## Arabidopsis thaliana RTM2 Protein RESTRICTED TEV MOVEMENT 2

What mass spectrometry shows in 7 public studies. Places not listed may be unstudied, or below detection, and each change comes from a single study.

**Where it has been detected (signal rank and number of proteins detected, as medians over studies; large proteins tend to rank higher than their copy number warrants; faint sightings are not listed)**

* root  #2800 of 6400 (2 studies, 2400 to 3100)
* seedling  #3500 of 5800 (3 studies, 2300 to 4700)
* whole plant  #6000 of 10000 (1 study)

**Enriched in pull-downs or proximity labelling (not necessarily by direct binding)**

* ERC1-TurboID pull-down vs TurboID alone — streptavidin pull-downs of biotinylated proteins from Arabidopsis thaliana seedlings expressing TurboID — quantified only in ERC1-TurboID (n=3)